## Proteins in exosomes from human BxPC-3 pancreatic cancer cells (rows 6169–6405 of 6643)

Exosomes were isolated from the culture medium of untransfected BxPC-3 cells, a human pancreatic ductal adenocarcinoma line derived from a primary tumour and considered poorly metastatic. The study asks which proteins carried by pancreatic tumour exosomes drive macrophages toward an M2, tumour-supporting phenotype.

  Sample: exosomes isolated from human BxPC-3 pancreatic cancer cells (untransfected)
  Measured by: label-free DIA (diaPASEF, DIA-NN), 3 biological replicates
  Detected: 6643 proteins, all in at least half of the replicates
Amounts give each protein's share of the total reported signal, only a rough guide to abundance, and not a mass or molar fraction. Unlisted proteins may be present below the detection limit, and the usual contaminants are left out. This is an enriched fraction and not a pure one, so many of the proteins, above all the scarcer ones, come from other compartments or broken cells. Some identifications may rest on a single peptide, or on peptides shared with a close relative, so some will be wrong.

| Rank | Gene name | Protein name | Abundance (ppm) | Detected in | Annotated in |
| --- | --- | --- | --- | --- | --- |
| 6169 | MIF4GD | MIF4G domain-containing protein | 7.8 | 2/3 | cytoplasm and nucleus |
| 6170 | RAB11FIP5 | Rab11 family-interacting protein 5 | 7.8 | 3/3 | cytoplasm and recycling endosome membrane |
| 6171 | GEMIN6 | Gem-associated protein 6 | 7.8 | 3/3 | nucleus and nucleoplasm |
| 6172 | DMAC1 | Distal membrane-arm assembly complex protein 1 | 7.8 | 2/3 | mitochondrion |
| 6173 | ABCB10 | ATP-binding cassette sub-family B member 10, mitochondrial | 7.8 | 3/3 | mitochondrion |
| 6174 | HMGXB4 | HMG domain-containing protein 4 | 7.8 | 3/3 | nucleus |
| 6175 | ERG28 | Ergosterol biosynthetic protein 28 homolog | 7.8 | 3/3 | endoplasmic reticulum |
| 6176 | BCS1L | Mitochondrial chaperone BCS1 | 7.8 | 3/3 | mitochondrion |
| 6177 | PEX16 | Peroxisomal membrane protein PEX16 | 7.8 | 2/3 | peroxisome |
| 6178 | UMAD1 | UBAP1-MVB12-associated (UMA)-domain containing protein 1 | 7.7 | 3/3 |  |
| 6179 | PLD2 | Phospholipase D2 | 7.7 | 3/3 | cell membrane |
| 6180 | ECD | Protein ecdysoneless homolog | 7.7 | 3/3 | cytoplasm and nucleus |
| 6181 | STK11IP | Serine/threonine-protein kinase 11-interacting protein | 7.7 | 3/3 | cytoplasm |
| 6182 | LRP6 | Low-density lipoprotein receptor-related protein 6 | 7.7 | 3/3 | cell membrane and endoplasmic reticulum |
| 6183 | SULT1A3 | Sulfotransferase 1A3 | 7.7 | 3/3 | cytoplasm |
| 6184 | TRAFD1 | TRAF-type zinc finger domain-containing protein 1 | 7.7 | 3/3 |  |
| 6185 | TRMU | Mitochondrial tRNA-specific 2-thiouridylase 1 | 7.7 | 3/3 | mitochondrion |
| 6186 | MON1B | Vacuolar fusion protein MON1 homolog B | 7.7 | 3/3 |  |
| 6187 | DHX57 | Putative ATP-dependent RNA helicase DHX57 | 7.7 | 3/3 |  |
| 6188 | ZNF131 | Zinc finger protein 131 | 7.7 | 3/3 | nucleus |
| 6189 | KBTBD7 | Kelch repeat and BTB domain-containing protein 7 | 7.7 | 2/3 | cytoplasm and nucleus |
| 6190 | UBFD1 | Ubiquitin domain-containing protein UBFD1 | 7.7 | 2/3 |  |
| 6191 | EPC1 | Enhancer of polycomb homolog 1 | 7.6 | 3/3 | nucleus and cytoplasm |
| 6192 | IFT27 | Intraflagellar transport protein 27 homolog | 7.6 | 3/3 | cell projection and cilium |
| 6193 | DICER1 | Endoribonuclease Dicer | 7.6 | 3/3 | cytoplasm and perinuclear region |
| 6194 | PDK1 | [Pyruvate dehydrogenase (acetyl-transferring)] kinase isozyme 1, mitochondrial | 7.6 | 2/3 | mitochondrion |
| 6195 | TBC1D2 | TBC1 domain family member 2A | 7.6 | 2/3 | cytoplasm and cytoplasmic vesicle |
| 6196 | VWA8 | von Willebrand factor A domain-containing protein 8 | 7.6 | 3/3 | mitochondrion and peroxisome |
| 6197 | ATE1 | Arginyl-tRNA--protein transferase 1 | 7.6 | 2/3 |  |
| 6198 | EPN3 | Epsin-3 | 7.6 | 2/3 | cytoplasm and perinuclear region |
| 6199 | ZC3HAV1L | Zinc finger CCCH-type antiviral protein 1-like | 7.6 | 3/3 |  |
| 6200 | PLPP3 | Phospholipid phosphatase 3 | 7.6 | 2/3 | cell membrane and basolateral cell membrane |
| 6201 | MRPL32 | Large ribosomal subunit protein bL32m | 7.6 | 3/3 | mitochondrion |
| 6202 | ALG13 | UDP-N-acetylglucosamine transferase subunit ALG13 | 7.6 | 2/3 | endoplasmic reticulum |
| 6203 | SRD5A3 | Polyprenal reductase | 7.6 | 3/3 | endoplasmic reticulum |
| 6204 | NAA20 | N-alpha-acetyltransferase 20 | 7.5 | 2/3 | cytoplasm and nucleus |
| 6205 | TPX2 | Targeting protein for Xklp2 | 7.5 | 2/3 | nucleus and cytoplasm |
| 6206 | AGTPBP1 | Cytosolic carboxypeptidase 1 | 7.5 | 3/3 | cytoplasm and cytosol |
| 6207 | BRMS1L | Breast cancer metastasis-suppressor 1-like protein | 7.5 | 2/3 | nucleus |
| 6208 | CLN6 | Ceroid-lipofuscinosis neuronal protein 6 | 7.5 | 3/3 | endoplasmic reticulum |
| 6209 | TUBGCP6 | Gamma-tubulin complex component 6 | 7.5 | 3/3 | cytoplasm and cytoskeleton |
| 6210 | IFT20 | Intraflagellar transport protein 20 homolog | 7.5 | 3/3 | Golgi and cytoplasm |
| 6211 | MFSD6 | Major facilitator superfamily domain-containing protein 6 | 7.5 | 3/3 | membrane |
| 6212 | PEX3 | Peroxisomal biogenesis factor 3 | 7.5 | 3/3 | peroxisome |
| 6213 | DPAGT1 | UDP-N-acetylglucosamine--dolichyl-phosphate N-acetylglucosaminephosphotransferase | 7.5 | 3/3 | endoplasmic reticulum |
| 6214 | RBM45 | RNA-binding protein 45 | 7.5 | 3/3 | cytoplasm and nucleus |
| 6215 | GATM | Glycine amidinotransferase, mitochondrial | 7.5 | 2/3 | mitochondrion and cytoplasm |
| 6216 | NFAT5 | Nuclear factor of activated T-cells 5 | 7.5 | 2/3 | nucleus and cytoplasm |
| 6217 | GUF1 | Translation factor GUF1, mitochondrial | 7.4 | 3/3 | mitochondrion |
| 6218 | IL4R | Interleukin-4 receptor subunit alpha | 7.4 | 2/3 | cell membrane and secreted |
| 6219 | TSKU | Tsukushi | 7.4 | 2/3 | secreted |
| 6220 | MALSU1 | Mitochondrial assembly of ribosomal large subunit protein 1 | 7.4 | 2/3 | mitochondrion |
| 6221 | NME4 | Nucleoside diphosphate kinase, mitochondrial | 7.4 | 3/3 | mitochondrion |
| 6222 | SELENOT | Thioredoxin reductase-like selenoprotein T | 7.4 | 2/3 | endoplasmic reticulum |
| 6223 | TMEM126B | Complex I assembly factor TMEM126B, mitochondrial | 7.4 | 2/3 | mitochondrion |
| 6224 | RPS6KA5 | Ribosomal protein S6 kinase alpha-5 | 7.4 | 3/3 | nucleus and cytoplasm |
| 6225 | DHX40 | Probable ATP-dependent RNA helicase DHX40 | 7.4 | 3/3 |  |
| 6226 | SARAF | Store-operated calcium entry-associated regulatory factor | 7.4 | 3/3 | endoplasmic reticulum |
| 6227 | CDK13 | Cyclin-dependent kinase 13 | 7.3 | 3/3 | nucleus |
| 6228 | TDO2 | Tryptophan 2,3-dioxygenase | 7.3 | 2/3 |  |
| 6229 | RPS19BP1 | Active regulator of SIRT1 | 7.3 | 3/3 | nucleus and nucleolus |
| 6230 | RILPL1 | RILP-like protein 1 | 7.3 | 3/3 | cytoplasm and cytosol |
| 6231 | CEMIP | Cell migration-inducing and hyaluronan-binding protein | 7.3 | 2/3 | nucleus and cytoplasm |
| 6232 | NT5C3B | 7-methylguanosine phosphate-specific 5'-nucleotidase | 7.3 | 3/3 | cytoplasm |
| 6233 | HELB | DNA helicase B | 7.3 | 3/3 | nucleus and cytoplasm |
| 6234 | CLN8 | Protein CLN8 | 7.3 | 2/3 | endoplasmic reticulum |
| 6235 | ARL2BP | ADP-ribosylation factor-like protein 2-binding protein | 7.3 | 3/3 | cytoplasm and mitochondrion |
| 6236 | PDGFB | Platelet-derived growth factor subunit B | 7.3 | 2/3 | secreted |
| 6237 | PLBD1 | Phospholipase B-like 1 | 7.2 | 2/3 | lysosome |
| 6238 | XPC | DNA repair protein complementing XP-C cells | 7.2 | 3/3 | nucleus and chromosome |
| 6239 | TIMM21 | Mitochondrial import inner membrane translocase subunit Tim21 | 7.2 | 2/3 | mitochondrion |
| 6240 | LPCAT4 | Lysophospholipid acyltransferase LPCAT4 | 7.2 | 3/3 | endoplasmic reticulum |
| 6241 | NXT1 | NTF2-related export protein 1 | 7.2 | 3/3 | nucleus and cytoplasm |
| 6242 | DGAT1 | Diacylglycerol O-acyltransferase 1 | 7.2 | 3/3 | endoplasmic reticulum |
| 6243 | AP5Z1 | AP-5 complex subunit zeta-1 | 7.2 | 3/3 | cytoplasm and nucleus |
| 6244 | GLYCTK | Glycerate kinase | 7.2 | 3/3 | cytoplasm and mitochondrion |
| 6245 | SEPTIN4 | Septin-4 | 7.1 | 3/3 | cytoplasm and cell projection |
| 6246 | MGAM2 | Probable maltase-glucoamylase 2 | 7.1 | 2/3 | membrane |
| 6247 | UROC1 | Urocanate hydratase | 7.1 | 2/3 |  |
| 6248 | LAMB2 | Laminin subunit beta-2 | 7.1 | 2/3 | secreted and extracellular space |
| 6249 | IRF2BP1 | Interferon regulatory factor 2-binding protein 1 | 7.1 | 2/3 | nucleus |
| 6250 | MRPS21 | Small ribosomal subunit protein bS21m | 7.1 | 2/3 | mitochondrion |
| 6251 | THBS3 | Thrombospondin-3 | 7.1 | 2/3 |  |
| 6252 | KIF1A | Kinesin-like protein KIF1A | 7.1 | 2/3 | cytoplasm and cytoskeleton |
| 6253 | TMEM209 | Transmembrane protein 209 | 7.1 | 3/3 | membrane and nucleus |
| 6254 | CHD3 | Chromodomain-helicase-DNA-binding protein 3 | 7.1 | 2/3 | nucleus and pml body |
| 6255 | TFB1M | Dimethyladenosine transferase 1, mitochondrial | 7.1 | 3/3 | mitochondrion |
| 6256 | HBEGF | Proheparin-binding EGF-like growth factor | 7.1 | 2/3 | secreted and extracellular space |
| 6257 | BCAR1 | Breast cancer anti-estrogen resistance protein 1 | 7.1 | 3/3 | cell junction and focal adhesion |
| 6258 | CBR4 | 3-oxoacyl-[acyl-carrier-protein] reductase | 7.1 | 2/3 | mitochondrion |
| 6259 | MPV17 | Mitochondrial inner membrane protein Mpv17 | 7.1 | 3/3 | mitochondrion |
| 6260 | STON2 | Stonin-2 | 7.1 | 2/3 | cytoplasm and membrane |
| 6261 | TNFRSF10D | Tumor necrosis factor receptor superfamily member 10D | 7.1 | 2/3 | membrane |
| 6262 | LRIF1 | Ligand-dependent nuclear receptor-interacting factor 1 | 7.1 | 3/3 | chromosome and nucleus |
| 6263 | AMBRA1 | Activating molecule in BECN1-regulated autophagy protein 1 | 7 | 3/3 | endoplasmic reticulum and cytoplasm |
| 6264 | SLC30A6 | Zinc transporter 6 | 7 | 3/3 | Golgi |
| 6265 | PAAT | ATPase PAAT | 7 | 3/3 | cytoplasm and mitochondrion |
| 6266 | MARS2 | Methionine--tRNA ligase, mitochondrial | 7 | 2/3 | mitochondrion |
| 6267 | TOMM6 | Mitochondrial import receptor subunit TOM6 homolog | 7 | 2/3 | mitochondrion |
| 6268 | DPH2 | 2-(3-amino-3-carboxypropyl)histidine synthase subunit 2 | 6.9 | 3/3 |  |
| 6269 | CCNT1 | Cyclin-T1 | 6.9 | 2/3 | nucleus |
| 6270 | DCBLD2 | Discoidin, CUB and LCCL domain-containing protein 2 | 6.9 | 3/3 | membrane |
| 6271 | CA1 | Carbonic anhydrase 1 | 6.9 | 3/3 | cytoplasm |
| 6272 | USP38 | Ubiquitin carboxyl-terminal hydrolase 38 | 6.9 | 3/3 | cytoplasm and nucleus |
| 6273 | MYO19 | Unconventional myosin-XIX | 6.9 | 3/3 | mitochondrion and cytoplasm |
| 6274 | AKR1B15 | Aldo-keto reductase family 1 member B15 | 6.9 | 2/3 | mitochondrion and cytoplasm |
| 6275 | LSM1 | U6 snRNA-associated Sm-like protein LSm1 | 6.9 | 3/3 | cytoplasm and p-body |
| 6276 | CRTAC1 | Cartilage acidic protein 1 | 6.8 | 2/3 | secreted and extracellular space |
| 6277 | CAMK1D | Calcium/calmodulin-dependent protein kinase type 1D | 6.8 | 3/3 | cytoplasm and nucleus |
| 6278 | ARL14EP | ARL14 effector protein | 6.8 | 3/3 | cytoplasm |
| 6279 | CHKA | Choline kinase alpha | 6.8 | 2/3 | cytoplasm and cytosol |
| 6280 | ZNF76 | Zinc finger protein 76 | 6.8 | 3/3 | nucleus |
| 6281 | ZNHIT2 | Zinc finger HIT domain-containing protein 2 | 6.8 | 2/3 |  |
| 6282 | RASSF7 | Ras association domain-containing protein 7 | 6.8 | 2/3 | cytoplasm and cytoskeleton |
| 6283 | FKBP10 | Peptidyl-prolyl cis-trans isomerase FKBP10 | 6.8 | 2/3 | endoplasmic reticulum |
| 6284 | CERS6 | Ceramide synthase 6 | 6.8 | 3/3 | endoplasmic reticulum |
| 6285 | TENT2 | Poly(A) RNA polymerase GLD2 | 6.8 | 3/3 | cytoplasm and nucleus |
| 6286 | UGT8 | 2-hydroxyacylsphingosine 1-beta-galactosyltransferase | 6.8 | 3/3 | membrane and endoplasmic reticulum |
| 6287 | MYO7B | Unconventional myosin-VIIb | 6.8 | 2/3 | cytoplasm and cytoskeleton |
| 6288 | PARP16 | Protein mono-ADP-ribosyltransferase PARP16 | 6.7 | 2/3 | endoplasmic reticulum |
| 6289 | TMEM19 | Transmembrane protein 19 | 6.7 | 2/3 | membrane |
| 6290 | TTC28 | Tetratricopeptide repeat protein 28 | 6.7 | 3/3 | cytoplasm and cytoskeleton |
| 6291 | MDFIC | MyoD family inhibitor domain-containing protein | 6.7 | 3/3 | nucleus and nucleolus |
| 6292 | PUDP | Pseudouridine-5'-phosphatase | 6.7 | 3/3 |  |
| 6293 | PCDH12 | Protocadherin-12 | 6.7 | 2/3 | cell membrane and cell junction |
| 6294 | PPOX | Protoporphyrinogen oxidase | 6.7 | 3/3 | mitochondrion |
| 6295 | PNPLA8 | Calcium-independent phospholipase A2-gamma | 6.7 | 2/3 | endoplasmic reticulum and mitochondrion |
| 6296 | ACVR2A | Activin receptor type-2A | 6.7 | 2/3 | cell membrane |
| 6297 | S100A16 | Protein S100-A16 | 6.7 | 3/3 | nucleus and nucleolus |
| 6298 | GSE1 | Genetic suppressor element 1 | 6.7 | 3/3 |  |
| 6299 | CCNB2 | G2/mitotic-specific cyclin-B2 | 6.7 | 3/3 |  |
| 6300 | RHBDD2 | Rhomboid domain-containing protein 2 | 6.7 | 3/3 | Golgi |
| 6301 | ZDHHC17 | Palmitoyltransferase ZDHHC17 | 6.7 | 3/3 | Golgi and cytoplasmic vesicle membrane |
| 6302 | CMBL | Carboxymethylenebutenolidase homolog | 6.6 | 3/3 | cytoplasm and cytosol |
| 6303 | NDUFAF1 | Complex I intermediate-associated protein 30, mitochondrial | 6.6 | 3/3 | mitochondrion |
| 6304 | PRRG3 | Transmembrane gamma-carboxyglutamic acid protein 3 | 6.6 | 2/3 | membrane |
| 6305 | ISG20 | Interferon-stimulated gene 20 kDa protein | 6.5 | 3/3 | nucleus and nucleolus |
| 6306 | MSMO1 | Methylsterol monooxygenase 1 | 6.5 | 2/3 | endoplasmic reticulum |
| 6307 | KLHDC2 | Kelch domain-containing protein 2 | 6.5 | 2/3 | nucleus |
| 6308 | SSNA1 | Microtubule nucleation factor SSNA1 | 6.5 | 3/3 | nucleus and cytoplasm |
| 6309 | SPOCK3 | Testican-3 | 6.5 | 2/3 | secreted and extracellular space |
| 6310 | MAN2A2 | Alpha-mannosidase 2x | 6.5 | 3/3 | Golgi |
| 6311 | ARMC9 | LisH domain-containing protein ARMC9 | 6.5 | 2/3 | cytoplasm and cytoskeleton |
| 6312 | PPP6R2 | Serine/threonine-protein phosphatase 6 regulatory subunit 2 | 6.5 | 3/3 | cytoplasm |
| 6313 | FBLN5 | Fibulin-5 | 6.5 | 2/3 | secreted and extracellular space |
| 6314 | RLIG1 | RNA ligase 1 | 6.4 | 3/3 |  |
| 6315 | USP22 | Ubiquitin carboxyl-terminal hydrolase 22 | 6.4 | 3/3 | nucleus and cytoplasm |
| 6316 | STEEP1 | STING ER exit protein | 6.4 | 2/3 | cytoplasm and endoplasmic reticulum |
| 6317 | MED13 | Mediator of RNA polymerase II transcription subunit 13 | 6.4 | 3/3 | nucleus |
| 6318 | UTY | Histone demethylase UTY | 6.4 | 3/3 | nucleus |
| 6319 | PFKFB4 | 6-phosphofructo-2-kinase/fructose-2,6-bisphosphatase 4 | 6.4 | 3/3 |  |
| 6320 | ITGA1 | Integrin alpha-1 | 6.4 | 3/3 | membrane |
| 6321 | SECISBP2L | Selenocysteine insertion sequence-binding protein 2-like | 6.4 | 2/3 |  |
| 6322 | MAP3K6 | Mitogen-activated protein kinase kinase kinase 6 | 6.4 | 3/3 |  |
| 6323 | WARS2 | Tryptophan--tRNA ligase, mitochondrial | 6.4 | 2/3 | mitochondrion |
| 6324 | SMPD2 | Sphingomyelin phosphodiesterase 2 | 6.3 | 2/3 | cell membrane |
| 6325 | RALGAPA1 | Ral GTPase-activating protein subunit alpha-1 | 6.3 | 3/3 | cytoplasm and nucleus |
| 6326 | GBP1 | Guanylate-binding protein 1 | 6.3 | 3/3 | cytoplasmic vesicle membrane and Golgi |
| 6327 | RNF141 | RING finger protein 141 | 6.3 | 2/3 | membrane |
| 6328 | SPAG5 | Sperm-associated antigen 5 | 6.3 | 3/3 | cytoplasm and cytoskeleton |
| 6329 | COL11A1 | Collagen alpha-1(XI) chain | 6.3 | 2/3 | secreted and extracellular space |
| 6330 | CAMSAP2 | Calmodulin-regulated spectrin-associated protein 2 | 6.3 | 2/3 | cytoplasm and cytoskeleton |
| 6331 | ULK1 | Serine/threonine-protein kinase ULK1 | 6.3 | 3/3 | cytoplasm and cytosol |
| 6332 | FPGS | Folylpolyglutamate synthase, mitochondrial | 6.3 | 2/3 | mitochondrion and cytoplasm |
| 6333 | RBPMS2 | RNA-binding protein with multiple splicing 2 | 6.3 | 2/3 | cytoplasm and nucleus |
| 6334 | PCIF1 | mRNA (2'-O-methyladenosine-N(6)-)-methyltransferase | 6.3 | 3/3 | nucleus |
| 6335 | TNFRSF12A | Tumor necrosis factor receptor superfamily member 12A | 6.3 | 2/3 | membrane |
| 6336 | COX7A2L | Cytochrome c oxidase subunit 7A2-like, mitochondrial | 6.2 | 3/3 | mitochondrion |
| 6337 | ADO | 2-aminoethanethiol dioxygenase | 6.2 | 3/3 |  |
| 6338 | IGSF6 | Immunoglobulin superfamily member 6 | 6.2 | 3/3 | membrane |
| 6339 | CAMSAP1 | Calmodulin-regulated spectrin-associated protein 1 | 6.2 | 2/3 | cytoplasm and cytoskeleton |
| 6340 | ZGPAT | Zinc finger CCCH-type with G patch domain-containing protein | 6.2 | 2/3 | nucleus |
| 6341 | CCNC | Cyclin-C | 6.2 | 3/3 | nucleus |
| 6342 | CCDC185 | Coiled-coil domain-containing protein 185 | 6.2 | 2/3 |  |
| 6343 | SLC43A3 | Equilibrative nucleobase transporter 1 | 6.2 | 3/3 | basolateral cell membrane |
| 6344 | STRIP2 | Striatin-interacting protein 2 | 6.1 | 2/3 | cytoplasm |
| 6345 | SLC6A8 | Sodium- and chloride-dependent creatine transporter 1 | 6.1 | 2/3 | cell membrane and apical cell membrane |
| 6346 | CCNK | Cyclin-K | 6.1 | 2/3 | nucleus |
| 6347 | TFDP1 | Transcription factor Dp-1 | 6.1 | 2/3 | nucleus and cytoplasm |
| 6348 | STIM2 | Stromal interaction molecule 2 | 6.1 | 2/3 | endoplasmic reticulum |
| 6349 | TCF20 | Transcription factor 20 | 6.1 | 2/3 | nucleus |
| 6350 | BANP | Protein BANP | 6.1 | 3/3 | nucleus and cytoplasm |
| 6351 | PMS2 | Mismatch repair endonuclease PMS2 | 6.1 | 3/3 | nucleus |
| 6352 | FABP3 | Fatty acid-binding protein, heart | 6.1 | 3/3 | cytoplasm |
| 6353 | RPP25L | Ribonuclease P protein subunit p25-like protein | 6.1 | 2/3 | nucleus |
| 6354 | TRIO | Triple functional domain protein | 6.1 | 2/3 | cytoplasm and cell projection |
| 6355 | IFT74 | Intraflagellar transport protein 74 homolog | 6 | 2/3 | cell projection and cilium |
| 6356 | CCDC91 | Coiled-coil domain-containing protein 91 | 6 | 3/3 | membrane and Golgi |
| 6357 | UBALD1 | UBA-like domain-containing protein 1 | 6 | 2/3 |  |
| 6358 | MIS12 | Protein MIS12 homolog | 6 | 2/3 | chromosome and centromere |
| 6359 | RUNX1 | Runt-related transcription factor 1 | 6 | 3/3 | nucleus |
| 6360 | RAB37 | Ras-related protein Rab-37 | 6 | 3/3 | cytoplasmic vesicle and cell projection |
| 6361 | FOLR2 | Folate receptor beta | 6 | 3/3 | cell membrane and secreted |
| 6362 | RTTN | Rotatin | 6 | 3/3 | cytoplasm and cytoskeleton |
| 6363 | TSPAN6 | Tetraspanin-6 | 6 | 2/3 | membrane |
| 6364 | GPX8 | Probable glutathione peroxidase 8 | 6 | 2/3 | membrane |
| 6365 | FASTKD1 | FAST kinase domain-containing protein 1, mitochondrial | 6 | 2/3 | mitochondrion |
| 6366 | SMC6 | Structural maintenance of chromosomes protein 6 | 6 | 3/3 | nucleus and chromosome |
| 6367 | MED25 | Mediator of RNA polymerase II transcription subunit 25 | 6 | 2/3 | nucleus |
| 6368 | CDC45 | Cell division control protein 45 homolog | 6 | 2/3 | nucleus and chromosome |
| 6369 | BLOC1S2 | Biogenesis of lysosome-related organelles complex 1 subunit 2 | 6 | 2/3 | cytoplasm and cytoskeleton |
| 6370 | CYB561D2 | Transmembrane reductase CYB561D2 | 5.9 | 3/3 | endoplasmic reticulum and cytoplasmic vesicle membrane |
| 6371 | HAUS7 | HAUS augmin-like complex subunit 7 | 5.9 | 3/3 | cytoplasm and cytoskeleton |
| 6372 | ACOT4 | Peroxisomal succinyl-coenzyme A thioesterase | 5.9 | 3/3 | peroxisome |
| 6373 | NSUN6 | tRNA (cytosine(72)-C(5))-methyltransferase NSUN6 | 5.9 | 2/3 | cytoplasm |
| 6374 | PIK3C2B | Phosphatidylinositol 4-phosphate 3-kinase C2 domain-containing subunit beta | 5.8 | 3/3 | microsome and cell membrane |
| 6375 | DCUN1D3 | DCN1-like protein 3 | 5.8 | 2/3 | cell membrane and cytoplasm |
| 6376 | KIAA0040 | Uncharacterized protein KIAA0040 | 5.8 | 3/3 | membrane |
| 6377 | CLDN12 | Claudin-12 | 5.8 | 2/3 | cell junction and tight junction |
| 6378 | UPK3B | Uroplakin-3b | 5.8 | 3/3 | cell membrane |
| 6379 | DMAC2L | ATP synthase subunit s, mitochondrial | 5.8 | 2/3 | mitochondrion |
| 6380 | PCGF6 | Polycomb group RING finger protein 6 | 5.8 | 3/3 | nucleus |
| 6381 | SLC38A9 | Neutral amino acid transporter 9 | 5.8 | 3/3 | lysosome and late endosome membrane |
| 6382 | KDM5A | Lysine-specific demethylase 5A | 5.8 | 3/3 | nucleus and nucleolus |
| 6383 | C12orf42 | Uncharacterized protein C12orf42 | 5.7 | 2/3 |  |
| 6384 | CXCL3 | C-X-C motif chemokine 3 | 5.7 | 3/3 | secreted |
| 6385 | RUFY2 | RUN and FYVE domain-containing protein 2 | 5.7 | 3/3 | nucleus |
| 6386 | SLC30A9 | Proton-coupled zinc antiporter SLC30A9, mitochondrial | 5.7 | 2/3 | mitochondrion and nucleus |
| 6387 | UBC | Ubiquitin C | 5.7 | 3/3 |  |
| 6388 | AKT1S1 | Proline-rich AKT1 substrate 1 | 5.7 | 3/3 | cytoplasm and cytosol |
| 6389 | RNPC3 | RNA-binding region-containing protein 3 | 5.7 | 2/3 | nucleus |
| 6390 | PPIP5K1 | Inositol hexakisphosphate and diphosphoinositol-pentakisphosphate kinase 1 | 5.7 | 2/3 | cytoplasm and cytosol |
| 6391 | UBE2G1 | Ubiquitin-conjugating enzyme E2 G1 | 5.7 | 3/3 |  |
| 6392 | MS4A6A | Membrane-spanning 4-domains subfamily A member 6A | 5.7 | 3/3 | membrane |
| 6393 | TMLHE | Trimethyllysine dioxygenase, mitochondrial | 5.7 | 3/3 | mitochondrion |
| 6394 | CASP10 | Caspase-10 | 5.7 | 2/3 |  |
| 6395 | FRMD4B | FERM domain-containing protein 4B | 5.7 | 2/3 | cytoplasm and cytoskeleton |
| 6396 | BPHL | Serine hydrolase BPHL | 5.7 | 2/3 | mitochondrion |
| 6397 | INO80B | INO80 complex subunit B | 5.7 | 3/3 | nucleus and nucleolus |
| 6398 | NBEAL1 | Neurobeachin-like protein 1 | 5.7 | 2/3 |  |
| 6399 | HIGD2A | HIG1 domain family member 2A, mitochondrial | 5.7 | 3/3 | mitochondrion |
| 6400 | PTPMT1 | Phosphatidylglycerophosphatase and protein-tyrosine phosphatase 1 | 5.6 | 3/3 | mitochondrion |
| 6401 | NEO1 | Neogenin | 5.6 | 2/3 | cell membrane |
| 6402 | MTERF3 | Transcription termination factor 3, mitochondrial | 5.6 | 2/3 | mitochondrion |
| 6403 | CGGBP1 | CGG triplet repeat-binding protein 1 | 5.6 | 3/3 | nucleus |
| 6404 | LONP2 | Lon protease homolog 2, peroxisomal | 5.6 | 2/3 | peroxisome |
| 6405 | CCL2 | C-C motif chemokine 2 | 5.6 | 2/3 | secreted |